# FUS (FUS RNA binding protein), Canis lupus [F1PBJ4]

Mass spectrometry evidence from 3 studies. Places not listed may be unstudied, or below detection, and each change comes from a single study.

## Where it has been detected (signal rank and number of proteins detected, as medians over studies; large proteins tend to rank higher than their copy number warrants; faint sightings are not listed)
endothelial colony-forming cells — no. 600 of 7200 (1 study)
SI-6 cells (Canis lupus familiaris with Influenza A virus) — no. 310 of 1300 (1 study)
MDCK cells (Canis lupus familiaris with Influenza A virus) — no. 320 of 1300 (1 study)

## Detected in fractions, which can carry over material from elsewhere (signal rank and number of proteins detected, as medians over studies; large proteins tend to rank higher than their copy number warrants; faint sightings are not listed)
jejunum, mucus — no. 880 of 3500 (1 study)
duodenum, mucus — no. 910 of 3300 (1 study)